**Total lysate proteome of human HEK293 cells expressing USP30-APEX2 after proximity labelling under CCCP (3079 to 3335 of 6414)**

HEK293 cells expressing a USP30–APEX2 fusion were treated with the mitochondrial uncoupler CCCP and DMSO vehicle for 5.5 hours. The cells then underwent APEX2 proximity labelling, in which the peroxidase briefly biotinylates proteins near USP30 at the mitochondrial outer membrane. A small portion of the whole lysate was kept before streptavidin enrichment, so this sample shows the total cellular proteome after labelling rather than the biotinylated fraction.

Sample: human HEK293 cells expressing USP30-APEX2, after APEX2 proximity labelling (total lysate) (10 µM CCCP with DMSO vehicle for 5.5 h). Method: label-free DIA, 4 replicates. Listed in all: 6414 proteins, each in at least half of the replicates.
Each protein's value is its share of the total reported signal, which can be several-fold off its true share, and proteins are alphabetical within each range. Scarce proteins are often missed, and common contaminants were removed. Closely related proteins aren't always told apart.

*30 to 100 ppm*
AAGAB (Alpha- and gamma-adaptin-binding protein p34) [Q6PD74]; AARSD1 (Alanyl-tRNA editing protein Aarsd1) [Q9BTE6]; AASS (Alpha-aminoadipic semialdehyde synthase, mitochondrial) [Q9UDR5]; AATF (Protein AATF) [Q9NY61]; ABCC4 (ATP-binding cassette sub-family C member 4) [O15439]; ABT1 (Activator of basal transcription 1) [Q9ULW3]; ACADVL (Very long-chain specific acyl-CoA dehydrogenase, mitochondrial) [P49748]; AGAP3 (Arf-GAP with GTPase, ANK repeat and PH domain-containing protein 3) [Q96P47]; ANK2 (Ankyrin-2) [Q01484]; ANK3 (Ankyrin-3) [Q12955]; ANKLE2 (Ankyrin repeat and LEM domain-containing protein 2) [Q86XL3]; ANXA4 (Annexin A4) [P09525]; ARFGAP2 (ADP-ribosylation factor GTPase-activating protein 2) [Q8N6H7]; ARK2N (Protein ARK2N) [Q96B23]; ATL2 (Atlastin-2) [Q8NHH9]; ATM (Serine-protein kinase ATM) [Q13315]; BAG3 (BAG family molecular chaperone regulator 3) [O95817]; BAIAP2 (BAR/IMD domain-containing adapter protein 2) [Q9UQB8]; BCAS3 (BCAS3 microtubule associated cell migration factor) [Q9H6U6]; BMP2K (BMP-2-inducible protein kinase) [Q9NSY1]; BOLA1 (BolA-like protein 1) [Q9Y3E2]; BRD8 (Bromodomain-containing protein 8) [Q9H0E9]; C2orf49 (Ashwin) [Q9BVC5]; CBLL1 (E3 ubiquitin-protein ligase Hakai) [Q75N03]; CBX8 (Chromobox protein homolog 8) [Q9HC52]; CCDC59 (Thyroid transcription factor 1-associated protein 26) [Q9P031].
CCNA2 (Cyclin-A2) [P20248]; CCNB1 (G2/mitotic-specific cyclin-B1) [P14635]; CCZ1B/CCZ1 (Vacuolar fusion protein CCZ1 homolog B) [P86790]; CDKN2C (Cyclin-dependent kinase 4 inhibitor C) [P42773]; CEP131 (Centrosomal protein of 131 kDa) [Q9UPN4]; CEP290 (Centrosomal protein of 290 kDa) [O15078]; CHD1L (Chromodomain-helicase-DNA-binding protein 1-like) [Q86WJ1]; CHEK2 (Serine/threonine-protein kinase Chk2) [O96017]; CHP1 (Calcineurin B homologous protein 1) [Q99653]; CHRAC1 (Chromatin accessibility complex protein 1) [Q9NRG0]; CLPTM1L (Lipid scramblase CLPTM1L) [Q96KA5]; CNOT11 (CCR4-NOT transcription complex subunit 11) [Q9UKZ1]; CNOT9 (CCR4-NOT transcription complex subunit 9) [Q92600]; CNPY3 (Protein canopy homolog 3) [Q9BT09]; CPSF1 (Cleavage and polyadenylation specificity factor subunit 1) [Q10570]; CSRP2 (Cysteine and glycine-rich protein 2) [Q16527]; CSTF2T (Cleavage stimulation factor subunit 2 tau variant) [Q9H0L4]; CWC27 (Spliceosome-associated protein CWC27 homolog) [Q6UX04]; CXorf38 (Uncharacterized protein CXorf38) [Q8TB03]; DCAF11 (DDB1- and CUL4-associated factor 11) [Q8TEB1]; DCAF8 (DDB1- and CUL4-associated factor 8) [Q5TAQ9]; DCK (Deoxycytidine kinase) [P27707]; DCTN6 (Dynactin subunit 6) [O00399]; DCUN1D1 (DCN1-like protein 1) [Q96GG9]; DDX51 (ATP-dependent RNA helicase DDX51) [Q8N8A6]; DERA (Deoxyribose-phosphate aldolase) [Q9Y315].
DHRS11 (Dehydrogenase/reductase SDR family member 11) [Q6UWP2]; DHX29 (ATP-dependent RNA helicase DHX29) [Q7Z478]; DHX8 (ATP-dependent RNA helicase DHX8) [Q14562]; DIAPH2 (Protein diaphanous homolog 2) [O60879]; DIDO1 (Death-inducer obliterator 1) [Q9BTC0]; DIS3L2 (DIS3-like exonuclease 2) [Q8IYB7]; DNAJC13 (DnaJ homolog subfamily C member 13) [O75165]; DNM3 (Dynamin-3) [Q9UQ16]; DPF2 (Zinc finger protein ubi-d4) [Q92785]; DSG2 (Desmoglein-2) [Q14126]; DXO (Decapping and exoribonuclease protein) [O77932]; ERG28 (Ergosterol biosynthetic protein 28 homolog) [Q9UKR5]; ERLIN1 (Erlin-1) [O75477]; EXOC2 (Exocyst complex component 2) [Q96KP1]; EXOC3 (Exocyst complex component 3) [O60645]; FADD (FAS-associated death domain protein) [Q13158]; FAM241A (Uncharacterized protein FAM241A) [Q8N8J7]; FASTKD5 (FAST kinase domain-containing protein 5, mitochondrial) [Q7L8L6]; FDFT1 (Squalene synthase) [P37268]; FHOD1 (FH1/FH2 domain-containing protein 1) [Q9Y613]; FOCAD (Focadhesin) [Q5VW36]; FOXK2 (Forkhead box protein K2) [Q01167]; FTH1 (Ferritin heavy chain) [P02794]; GAK (Cyclin-G-associated kinase) [O14976]; GATB (Glutamyl-tRNA(Gln) amidotransferase subunit B, mitochondrial) [O75879]; GBE1 (1,4-alpha-glucan-branching enzyme) [Q04446].
GCSH (Glycine cleavage system H protein, mitochondrial) [P23434]; GLG1 (Golgi apparatus protein 1) [Q92896]; GMNN (Geminin) [O75496]; GNAI1 (Guanine nucleotide-binding protein G(i) subunit alpha-1) [P63096]; GOPC (Golgi-associated PDZ and coiled-coil motif-containing protein) [Q9HD26]; GTF2A2 (Transcription initiation factor IIA subunit 2) [P52657]; GTF3C4 (General transcription factor 3C polypeptide 4) [Q9UKN8]; GTPBP3 (5-taurinomethyluridine-[tRNA] synthase subunit GTPB3, mitochondrial) [Q969Y2]; HECTD1 (E3 ubiquitin-protein ligase HECTD1) [Q9ULT8]; HERC4 (Probable E3 ubiquitin-protein ligase HERC4) [Q5GLZ8]; HLTF (Helicase-like transcription factor) [Q14527]; HMG20A (High mobility group protein 20A) [Q9NP66]; HMGN4 (High mobility group nucleosome-binding domain-containing protein 4) [O00479]; HOOK3 (Protein Hook homolog 3) [Q86VS8]; HPCAL1 (Hippocalcin-like protein 1) [P37235]; HPF1 (Histone PARylation factor 1) [Q9NWY4]; HSPA13 (Heat shock 70 kDa protein 13) [P48723]; HSPA2 (Heat shock-related 70 kDa protein 2) [P54652]; ILK (Scaffold protein ILK) [Q13418]; INCENP (Inner centromere protein) [Q9NQS7]; INF2 (Inverted formin-2) [Q27J81]; INTS1 (Integrator complex subunit 1) [Q8N201]; ISCU (Iron-sulfur cluster assembly enzyme ISCU) [Q9H1K1]; KDM5C (Lysine-specific demethylase 5C) [P41229]; KTI12 (Protein KTI12 homolog) [Q96EK9]; L2HGDH (L-2-hydroxyglutarate dehydrogenase, mitochondrial) [Q9H9P8].
LAMTOR5 (Ragulator complex protein LAMTOR5) [O43504]; LEMD2 (LEM domain-containing protein 2) [Q8NC56]; LGALSL (Galectin-related protein) [Q3ZCW2]; LLGL1 (Lethal(2) giant larvae protein homolog 1) [Q15334]; LMAN2L (VIP36-like protein) [Q9H0V9]; LRBA (Lipopolysaccharide-responsive and beige-like anchor protein) [P50851]; LRRC57 (Leucine-rich repeat-containing protein 57) [Q8N9N7]; LZTFL1 (Leucine zipper transcription factor-like protein 1) [Q9NQ48]; MAN2B1 (Lysosomal alpha-mannosidase) [O00754]; MAP7D3 (MAP7 domain-containing protein 3) [Q8IWC1]; MAPRE3 (Microtubule-associated protein RP/EB family member 3) [Q9UPY8]; MBOAT7 (Membrane-bound acylglycerophosphatidylinositol O-acyltransferase MBOAT7) [Q96N66]; MCU (Calcium uniporter protein, mitochondrial) [Q8NE86]; MEAK7 (MTOR-associated protein MEAK7) [Q6P9B6]; MED12 (Mediator of RNA polymerase II transcription subunit 12) [Q93074]; MED20 (Mediator of RNA polymerase II transcription subunit 20) [Q9H944]; METTL13 (eEF1A lysine and N-terminal methyltransferase) [Q8N6R0]; METTL2B (tRNA N(3)-cytidine methyltransferase METTL2B) [Q6P1Q9]; MFSD10 (Major facilitator superfamily domain-containing protein 10) [Q14728]; MIA3 (Transport and Golgi organization protein 1 homolog) [Q5JRA6]; MRPL28 (Large ribosomal subunit protein bL28m) [Q13084]; MRPL30 (Large ribosomal subunit protein uL30m) [Q8TCC3]; MRPL48 (Large ribosomal subunit protein mL48) [Q96GC5]; MRPS14 (Small ribosomal subunit protein uS14m) [O60783]; MRPS35 (Small ribosomal subunit protein mS35) [P82673]; MTOR (Serine/threonine-protein kinase mTOR) [P42345].
MTR (Methionine synthase) [Q99707]; MVB12A (Multivesicular body subunit 12A) [Q96EY5]; NACC1 (Nucleus accumbens-associated protein 1) [Q96RE7]; NCAPD3 (Condensin-2 complex subunit D3) [P42695]; NDC80 (Kinetochore protein NDC80 homolog) [O14777]; NDUFA12 (NADH dehydrogenase [ubiquinone] 1 alpha subcomplex subunit 12) [Q9UI09]; NDUFA7 (NADH dehydrogenase [ubiquinone] 1 alpha subcomplex subunit 7) [O95182]; NECAP1 (Adaptin ear-binding coat-associated protein 1) [Q8NC96]; NECTIN1 (Nectin-1) [Q15223]; NECTIN2 (Nectin-2) [Q92692]; NF1 (Neurofibromin) [P21359]; NIFK (MKI67 FHA domain-interacting nucleolar phosphoprotein) [Q9BYG3]; NIPBL (Nipped-B-like protein) [Q6KC79]; NISCH (Nischarin) [Q9Y2I1]; NOL10 (Nucleolar protein 10) [Q9BSC4]; NRF1 (Nuclear respiratory factor 1) [Q16656]; NUDCD3 (NudC domain-containing protein 3) [Q8IVD9]; NUDT12 (NAD-capped RNA hydrolase NUDT12) [Q9BQG2]; NUDT16 (U8 snoRNA-decapping enzyme) [Q96DE0]; NUDT4 (Diphosphoinositol polyphosphate phosphohydrolase 2) [Q9NZJ9]; NUMBL (Numb-like protein) [Q9Y6R0]; NUP188 (Nucleoporin NUP188) [Q5SRE5]; NUP35 (Nucleoporin NUP35) [Q8NFH5]; ORC3 (Origin recognition complex subunit 3) [Q9UBD5]; ORMDL3 (ORM1-like protein 3) [Q8N138]; OTUD6B (Deubiquitinase OTUD6B) [Q8N6M0].
P4HA2 (Prolyl 4-hydroxylase subunit alpha-2) [O15460]; PACSIN3 (Protein kinase C and casein kinase substrate in neurons protein 3) [Q9UKS6]; PAK1IP1 (p21-activated protein kinase-interacting protein 1) [Q9NWT1]; PALM (Paralemmin-1) [O75781]; PAN2 (PAN2-PAN3 deadenylation complex catalytic subunit PAN2) [Q504Q3]; PANK4 (4'-phosphopantetheine phosphatase) [Q9NVE7]; PARVA (Alpha-parvin) [Q9NVD7]; PCCA (Propionyl-CoA carboxylase alpha chain, mitochondrial) [P05165]; PCYOX1L (Prenylcysteine oxidase 1-like) [Q8NBM8]; PELO (Protein pelota homolog) [Q9BRX2]; PHF14 (PHD finger protein 14) [O94880]; PHIP (PH-interacting protein) [Q8WWQ0]; PHKA1 (Phosphorylase b kinase regulatory subunit alpha, skeletal muscle isoform) [P46020]; PIP4K2B (Phosphatidylinositol 5-phosphate 4-kinase type-2 beta) [P78356]; PKP4 (Plakophilin-4) [Q99569]; PLGRKT (Plasminogen receptor (KT)) [Q9HBL7]; PMF1 (Polyamine-modulated factor 1) [Q6P1K2]; PML (Protein PML) [P29590]; PNMA2 (Paraneoplastic antigen Ma2) [Q9UL42]; POGLUT2 (Protein O-glucosyltransferase 2) [Q6UW63]; POGZ (Pogo transposable element with ZNF domain) [Q7Z3K3]; POLR1B (DNA-directed RNA polymerase I subunit RPA2) [Q9H9Y6]; POLR3E (DNA-directed RNA polymerase III subunit RPC5) [Q9NVU0]; POLRMT (DNA-directed RNA polymerase, mitochondrial) [O00411]; PON2 (Serum paraoxonase/arylesterase 2) [Q15165]; POP4 (Ribonuclease P protein subunit p29) [O95707].
PPP4R1 (Serine/threonine-protein phosphatase 4 regulatory subunit 1) [Q8TF05]; PTDSS1 (Phosphatidylserine synthase 1) [P48651]; PTER (N-acetyltaurine hydrolase) [Q96BW5]; PXMP2 (Peroxisomal membrane protein 2) [Q9NR77]; RAB3GAP1 (Rab3 GTPase-activating protein catalytic subunit) [Q15042]; RABGAP1 (Rab GTPase-activating protein 1) [Q9Y3P9]; RADX (RPA-related protein RADX) [Q6NSI4]; RBM12B (RNA-binding protein 12B) [Q8IXT5]; RBM33 (RNA-binding protein 33) [Q96EV2]; RBM7 (RNA-binding protein 7) [Q9Y580]; RCOR3 (REST corepressor 3) [Q9P2K3]; RIOX1 (Ribosomal oxygenase 1) [Q9H6W3]; RIPK1 (Receptor-interacting serine/threonine-protein kinase 1) [Q13546]; RNF214 (RING finger protein 214) [Q8ND24]; RPS6KB1 (Ribosomal protein S6 kinase beta-1) [P23443]; SCPEP1 (Retinoid-inducible serine carboxypeptidase) [Q9HB40]; SCYL1 (N-terminal kinase-like protein) [Q96KG9]; SDF2L1 (Stromal cell-derived factor 2-like protein 1) [Q9HCN8]; SEC24B (Protein transport protein Sec24B) [O95487]; SEC62 (Translocation protein SEC62) [Q99442]; SEPTIN6 (Septin-6) [Q14141]; SFT2D3 (Vesicle transport protein SFT2C) [Q587I9]; SH3PXD2B (SH3 and PX domain-containing protein 2B) [A1X283]; SLC25A19 (Mitochondrial thiamine pyrophosphate carrier) [Q9HC21]; SLC25A20 (Mitochondrial carnitine/acylcarnitine carrier protein) [O43772]; SLC30A7 (Zinc transporter 7) [Q8NEW0].
SLC38A1 (Sodium-coupled neutral amino acid symporter 1) [Q9H2H9]; SLC38A2 (Sodium-coupled neutral amino acid symporter 2) [Q96QD8]; SLC4A2 (Anion exchange protein 2) [P04920]; SOAT1 (Sterol O-acyltransferase 1) [P35610]; SPAG7 (Sperm-associated antigen 7) [O75391]; SPDL1 (Protein Spindly) [Q96EA4]; SPIRE1 (Protein spire homolog 1) [Q08AE8]; STRN3 (Striatin-3) [Q13033]; SWAP70 (Switch-associated protein 70) [Q9UH65]; SYNE2 (Nesprin-2) [Q8WXH0]; SYNJ2BP (Synaptojanin-2-binding protein) [P57105]; TASOR2 (Protein TASOR 2) [Q5VWN6]; TBL2 (Transducin beta-like protein 2) [Q9Y4P3]; TBPL1 (TATA box-binding protein-like 1) [P62380]; TCF25 (Ribosome quality control complex subunit TCF25) [Q9BQ70]; TIMELESS (Protein timeless homolog) [Q9UNS1]; TK1 (Thymidine kinase, cytosolic) [P04183]; TLCD3A (TLC domain-containing protein 3A) [Q8TBR7]; TLE1 (Transducin-like enhancer protein 1) [Q04724]; TMED1 (Transmembrane emp24 domain-containing protein 1) [Q13445]; TMEM9 (Proton-transporting V-type ATPase complex assembly regulator TMEM9) [Q9P0T7]; TPMT (Thiopurine S-methyltransferase) [P51580]; TRABD (TraB domain-containing protein) [Q9H4I3]; TRAPPC2L (Trafficking protein particle complex subunit 2-like protein) [Q9UL33]; TRIM33 (E3 ubiquitin-protein ligase TRIM33) [Q9UPN9]; TRIP12 (E3 ubiquitin-protein ligase TRIP12) [Q14669].
TRRAP (Transformation/transcription domain-associated protein) [Q9Y4A5]; TUBGCP3 (Gamma-tubulin complex component 3) [Q96CW5]; TXNRD2 (Thioredoxin reductase 2, mitochondrial) [Q9NNW7]; UBE2G1 (Ubiquitin-conjugating enzyme E2 G1) [P62253]; UPF3B (Regulator of nonsense transcripts 3B) [Q9BZI7]; USP30 (Ubiquitin carboxyl-terminal hydrolase 30) [Q70CQ3]; UTP20 (Small subunit processome component 20 homolog) [O75691]; UTRN (Utrophin) [P46939]; VAMP8 (Vesicle-associated membrane protein 8) [Q9BV40]; VMP1 (Vacuole membrane protein 1) [Q96GC9]; VPS26B (Vacuolar protein sorting-associated protein 26B) [Q4G0F5]; VPS36 (Vacuolar protein-sorting-associated protein 36) [Q86VN1]; VPS51 (Vacuolar protein sorting-associated protein 51 homolog) [Q9UID3]; WASH3P/WASH2P (Putative WAS protein family homolog 3) [C4AMC7]; WDHD1 (WD repeat and HMG-box DNA-binding protein 1) [O75717]; WDR11 (WD repeat-containing protein 11) [Q9BZH6]; WDR5 (WD repeat-containing protein 5) [P61964]; WTAP (Pre-mRNA-splicing regulator WTAP) [Q15007]; YAP1 (Transcriptional coactivator YAP1) [P46937]; YTHDF3 (YTH domain-containing family protein 3) [Q7Z739]; ZC3H13 (Zinc finger CCCH domain-containing protein 13) [Q5T200]; ZNF639 (Zinc finger protein 639) [Q9UID6]; ZW10 (Centromere/kinetochore protein zw10 homolog) [O43264].